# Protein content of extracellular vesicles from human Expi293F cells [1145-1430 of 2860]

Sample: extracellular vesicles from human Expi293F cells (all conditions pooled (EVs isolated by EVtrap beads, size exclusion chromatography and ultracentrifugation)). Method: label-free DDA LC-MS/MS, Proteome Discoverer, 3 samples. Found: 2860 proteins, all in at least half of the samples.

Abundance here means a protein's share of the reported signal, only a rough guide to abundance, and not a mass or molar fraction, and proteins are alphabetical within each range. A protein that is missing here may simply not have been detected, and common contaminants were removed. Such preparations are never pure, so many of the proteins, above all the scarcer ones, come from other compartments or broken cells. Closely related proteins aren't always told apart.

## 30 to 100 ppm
Gene	Protein name
A0A3B3ISV5	Leucine-rich repeat-containing protein 57
AASDHPPT	L-aminoadipate-semialdehyde dehydrogenase-phosphopantetheinyl transferase
ABCF2	ATP-binding cassette sub-family F member 2
ABI1	Abl interactor 1
ACAN	Aggrecan core protein
ACTN1	Alpha-actinin-1
ADGRL1	Adhesion G protein-coupled receptor L1
AIDA	Axin interactor, dorsalization-associated protein
AIMP2	Aminoacyl tRNA synthase complex-interacting multifunctional protein 2
AIP	AH receptor-interacting protein
ANO6	Anoctamin
ANP32A	Acidic leucine-rich nuclear phosphoprotein 32 family member A
ANXA4	Annexin A4
AP1M1	AP-1 complex subunit mu-1
AP2A2	AP-2 complex subunit alpha-2
AP3B1	AP-3 complex subunit beta-1
APEH	Acylamino-acid-releasing enzyme
ARF4	ADP-ribosylation factor 4
ARL3	ADP-ribosylation factor-like protein 3
ARMT1	Damage-control phosphatase ARMT1
ARRDC1	Arrestin domain-containing protein 1
ATG3	Ubiquitin-like-conjugating enzyme ATG3
ATP5F1B	ATP synthase subunit beta, mitochondrial
ATP6AP1	V-type proton ATPase subunit S1
ATP6V0A1	V-type proton ATPase 116 kDa subunit a 1
ATP6V1B2	V-type proton ATPase subunit B, brain isoform
BICD2	Protein bicaudal D homolog 2
BMP1	Bone morphogenetic protein 1
BPNT1	3'(2'),5'-bisphosphate nucleotidase 1
CAMK2D	Calcium/calmodulin-dependent protein kinase
CARHSP1	Calcium-regulated heat-stable protein 1
CARM1	Histone-arginine methyltransferase CARM1
CD2AP	CD2-associated protein
CD46	Membrane cofactor protein
CD99L2	CD99 antigen-like protein 2
CDHR1	Cadherin-related family member 1
CDK16	Cyclin-dependent kinase 16
CFAP298	Cilia- and flagella-associated protein 298
CHMP1A	Charged multivesicular body protein 1a
CHMP1B	Charged multivesicular body protein 1b
CHMP6	Charged multivesicular body protein 6
CIAPIN1	Anamorsin
CLDND1	Claudin domain-containing protein 1
CMPK1	UMP-CMP kinase
CNBP	CCHC-type zinc finger nucleic acid binding protein
CNN3	Calponin-3
CNOT1	CCR4-NOT transcription complex subunit 1
COL1A1	Collagen alpha-1(I) chain
COPS7B	COP9 signalosome complex subunit 7b
COPS8	COP9 signalosome complex subunit 8
CS	Citrate synthase, mitochondrial
CSPG4	Chondroitin sulfate proteoglycan 4
CSRP2	Cysteine and glycine-rich protein 2
CSTF3	Cleavage stimulation factor subunit 3
CXCR4	C-X-C chemokine receptor type 4
CZIB	CXXC motif containing zinc binding protein
DAAM1	Disheveled-associated activator of morphogenesis 1
DCAF7	DDB1- and CUL4-associated factor 7
DDI2	Protein DDI1 homolog 2
DDX21	Nucleolar RNA helicase 2
DFFA	DNA fragmentation factor subunit alpha
DHFR	Dihydrofolate reductase
DIPK2A	Divergent protein kinase domain 2A
DIS3L2	DIS3-like exonuclease 2
DNAJB6	DnaJ homolog subfamily B member 6
DYNLT1	Dynein light chain Tctex-type 1
EEF1A2	Elongation factor 1-alpha 2
EFL1	Elongation factor-like GTPase 1
EFR3A	Protein EFR3 homolog A
EIF2A	Eukaryotic translation initiation factor 2A
ELAC2	ElaC homolog protein 2
ELP1	Elongator complex protein 1
EMB	Embigin
EMG1	Ribosomal RNA small subunit methyltransferase NEP1
EML1	Echinoderm microtubule-associated protein-like 1
EPHA7	Ephrin type-A receptor 7
ERBIN	Erbin
ERH	Enhancer of rudimentary homolog
ERI3	ERI1 exoribonuclease 3
EWSR1	RNA-binding protein EWS
EXOC6	Exocyst complex component 6
EXOSC6	Exosome complex component MTR3
FAH	Fumarylacetoacetase
FAHD2A	Oxaloacetate tautomerase FAHD2A, mitochondrial
FAM3C	Protein FAM3C
FKBP1A	Peptidylprolyl isomerase
FTO	Alpha-ketoglutarate-dependent dioxygenase FTO
FYN	Tyrosine-protein kinase Fyn
G3BP2	Ras GTPase-activating protein-binding protein 2
GBA	Glucosylceramidase
GCLC	Glutamate--cysteine ligase
GDF11	Growth/differentiation factor 11
GFUS	GDP-L-fucose synthase
GMPPA	Mannose-1-phosphate guanylyltransferase regulatory subunit alpha
GNG2	Guanine nucleotide-binding protein G(I)/G(S)/G(O) subunit gamma-2
GNL1	Guanine nucleotide-binding protein-like 1
GOLGA4	Golgin subfamily A member 4
GPD1L	Glycerol-3-phosphate dehydrogenase 1-like protein
GPX4	Glutathione peroxidase
GRWD1	Glutamate-rich WD repeat-containing protein 1
GSK3A	Glycogen synthase kinase-3 alpha
GYS1	Glycogen [starch] synthase, muscle
H1-3	Histone H1.3
H3-7	Histone H3-7
HAT1	Histone acetyltransferase type B catalytic subunit
HBS1L	HBS1-like protein
HGS	Hepatocyte growth factor-regulated tyrosine kinase substrate
HLA-C	HLA class I histocompatibility antigen, C alpha chain
HOOK1	Protein Hook homolog 1
HS3ST3A1	Heparan sulfate glucosamine 3-O-sulfotransferase 3A1
HSPA1L	Heat shock 70 kDa protein 1-like
HSPA9	Stress-70 protein, mitochondrial
HSPBP1	Hsp70-binding protein 1
HSPE1	10 kDa heat shock protein, mitochondrial
HTRA3	Serine protease HTRA3
IDE	Insulin-degrading enzyme
IFT25	Intraflagellar transport protein 25 homolog
IGSF3	Immunoglobulin superfamily member 3
INSR	Insulin receptor
IPO4	Importin-4
IREB2	Iron-responsive element-binding protein 2
ISOC1	Isochorismatase domain-containing protein 1
ISYNA1	Inositol-3-phosphate synthase 1
ITGA3	Integrin alpha-3
KIF15	Kinesin-like protein KIF15
KLC4	Kinesin light chain 4
LAMA4	Laminin subunit alpha-4
LAMTOR1	Ragulator complex protein LAMTOR1
LARP1	La-related protein 1
LIMS1	LIM and senescent cell antigen-like-containing domain protein 1
LMNB1	Lamin-B1
LOXL2	Lysyl oxidase homolog 2
LRRC1	Leucine-rich repeat-containing protein 1
LSM12	Protein LSM12 homolog
LSM4	U6 snRNA-associated Sm-like protein LSm4
LSM6	U6 snRNA-associated Sm-like protein LSm6
LTA4H	Leukotriene A-4 hydrolase
LTBP3	Latent-transforming growth factor beta-binding protein 3
LTN1	E3 ubiquitin-protein ligase listerin
LYPD1	Ly6/PLAUR domain-containing protein 1
LYPLA1	Acyl-protein thioesterase 1
MAGED2	Melanoma-associated antigen D2
MAP2K2	Dual specificity mitogen-activated protein kinase kinase 2
MDC1	Mediator of DNA damage checkpoint protein 1
MICALL1	MICAL-like protein 1
MID1	E3 ubiquitin-protein ligase Midline-1
MMP15	Matrix metalloproteinase-15
MOB1B	MOB kinase activator 1B
MPP1	55 kDa erythrocyte membrane protein
MRTO4	mRNA turnover protein 4 homolog
MSI2	RNA-binding protein Musashi homolog 2
MTA2	Metastasis-associated protein MTA2
MTAP	S-methyl-5'-thioadenosine phosphorylase
MVB12B	Multivesicular body subunit 12B
MYH14	Myosin-14
NCSTN	Nicastrin
NDRG3	N-myc downstream-regulated gene 3 protein
NEK9	Serine/threonine-protein kinase Nek9
NGFR	Tumor necrosis factor receptor superfamily member 16
NME1	Nucleoside diphosphate kinase A
NOP2	28S rRNA (cytosine(4447)-C(5))-methyltransferase
NRP1	Neuropilin
NRP2	Neuropilin-2
NTMT1	N-terminal Xaa-Pro-Lys N-methyltransferase 1
NUDCD2	NudC domain-containing protein 2
NUDT21	Cleavage and polyadenylation specificity factor subunit 5
NUDT5	ADP-sugar pyrophosphatase
NUP205	Nuclear pore complex protein Nup205
OAF	Out at first protein homolog
OCLN	Occludin
OSBP	Oxysterol-binding protein 1
OSGEP	tRNA N6-adenosine threonylcarbamoyltransferase
P3H1	Prolyl 3-hydroxylase 1
PALM	Paralemmin-1
PAPOLA	Poly(A) polymerase alpha
PAPSS1	Bifunctional 3'-phosphoadenosine 5'-phosphosulfate synthase 1
PDCD10	Programmed cell death protein 10
PDCD4	Programmed cell death protein 4
PDCD5	Programmed cell death protein 5
PEF1	Peflin
PFDN2	Prefoldin subunit 2
PIP4K2C	Phosphatidylinositol 5-phosphate 4-kinase type-2 gamma
PLEC	Plectin
PLTP	Phospholipid transfer protein
PMM1	Phosphomannomutase 1
PPA2	Inorganic diphosphatase
PPP1CB	Serine/threonine-protein phosphatase PP1-beta catalytic subunit
PPP2R5D	Serine/threonine-protein phosphatase 2A 56 kDa regulatory subunit
PPP3CA	Protein phosphatase 3 catalytic subunit alpha
PPP4C	Serine/threonine-protein phosphatase 4 catalytic subunit
PPP6R3	Serine/threonine-protein phosphatase 6 regulatory subunit 3
PRKCD	Protein kinase C delta type
PROS1	Vitamin K-dependent protein S
PRPSAP1	Phosphoribosyl pyrophosphate synthase-associated protein 1
PSMD4	26S proteasome non-ATPase regulatory subunit 4
PSME4	Proteasome activator complex subunit 4
PSMG2	Proteasome assembly chaperone 2
PTPN23	Tyrosine-protein phosphatase non-receptor type 23
PTTG1IP	Pituitary tumor-transforming gene 1 protein-interacting protein
PUM1	Pumilio homolog 1
QNG1	Queuosine 5'-phosphate N-glycosylase/hydrolase
QSOX1	Sulfhydryl oxidase 1
RAB32	Ras-related protein Rab-32
RAB3GAP1	Rab3 GTPase-activating protein catalytic subunit
RAB9A	Ras-related protein Rab-9A
RAC3	Ras-related C3 botulinum toxin substrate 3
RANBP2	E3 SUMO-protein ligase RanBP2
RASA2	Ras GTPase-activating protein 2
RBX1	E3 ubiquitin-protein ligase RBX1
RFC4	Replication factor C subunit 4
RO60	RNA-binding protein RO60
ROR1	Inactive tyrosine-protein kinase transmembrane receptor ROR1
RPL13A	Large ribosomal subunit protein uL13
RPL29	60S ribosomal protein L29
RPL37A	Large ribosomal subunit protein eL43
RPS15	40S ribosomal protein S15
RPS21	Small ribosomal subunit protein eS21
RPS29	Small ribosomal subunit protein uS14
RTN3	Reticulon-3
S100A8	Protein S100-A8
S100A9	Protein S100-A9
SAP18	Histone deacetylase complex subunit SAP18
SAR1B	Small COPII coat GTPase SAR1B
SCAMP1	Secretory carrier-associated membrane protein 1
SCYL1	N-terminal kinase-like protein
SERPINB6	Serpin B6
SET	Protein SET
SF3B5	Splicing factor 3B subunit 5
SIRPA	Tyrosine-protein phosphatase non-receptor type substrate 1
SKIC2	Superkiller complex protein 2
SLC19A1	Reduced folate transporter
SLC31A1	High affinity copper uptake protein 1
SLC4A7	Sodium bicarbonate cotransporter 3
SMC1A	Structural maintenance of chromosomes protein 1A
SMC3	Structural maintenance of chromosomes protein 3
SMU1	WD40 repeat-containing protein SMU1
SNRPA1	U2 small nuclear ribonucleoprotein A'
SNRPB	Small nuclear ribonucleoprotein-associated proteins B and B'
SNX27	Sorting nexin-27
SNX3	Sorting nexin-3
SNX6	Sorting nexin-6
SRP14	Signal recognition particle 14 kDa protein
SRP68	Signal recognition particle subunit SRP68
SRP72	Signal recognition particle subunit SRP72
SSBP1	Single-stranded DNA-binding protein, mitochondrial
STK4	Serine/threonine-protein kinase 4
STX2	Syntaxin-2
SUGT1	Protein SGT1 homolog
SULT1A1	Sulfotransferase 1A1
SUMO2	Small ubiquitin-related modifier 2
SUPT16H	FACT complex subunit SPT16
SUPT5H	Transcription elongation factor SPT5
TARDBP	TAR DNA-binding protein 43
TATDN1	Deoxyribonuclease TATDN1
TBC1D10B	TBC1 domain family member 10B
TBC1D15	TBC1 domain family member 15
TFCP2	Alpha-globin transcription factor CP2
THOP1	Thimet oligopeptidase
TIAL1	Nucleolysin TIAR
TIGAR	Fructose-2,6-bisphosphatase TIGAR
TIMP1	Metalloproteinase inhibitor 1
TK1	Thymidine kinase, cytosolic
TLE3	Transducin-like enhancer protein 3
TMEM181	Transmembrane protein 181
TOM1L1	TOM1-like protein 1
TOMM70	Mitochondrial import receptor subunit TOM70
TOR1B	Torsin-1B
TRMT6	tRNA (adenine(58)-N(1))-methyltransferase non-catalytic subunit TRM6
TSPAN14	Tetraspanin
TTC13	Tetratricopeptide repeat protein 13
TUBG1	Tubulin gamma-1 chain
TXLNG	Gamma-taxilin
UBE2I	SUMO-conjugating enzyme UBC9
UBE2N	Ubiquitin-conjugating enzyme E2 N
UBE2O	(E3-independent) E2 ubiquitin-conjugating enzyme
UBE2Z	Ubiquitin-conjugating enzyme E2 Z
UGDH	UDP-glucose 6-dehydrogenase
UGP2	UTP--glucose-1-phosphate uridylyltransferase
ULBP3	UL16-binding protein 3
USP47	Ubiquitin carboxyl-terminal hydrolase 47
UTRN	Utrophin
VBP1	Prefoldin subunit 3
VPS45	Vacuolar protein sorting-associated protein 45
VPS4B	Vacuolar protein sorting-associated protein 4B
YKT6	Synaptobrevin homolog YKT6
YTHDF1	YTH domain-containing family protein 1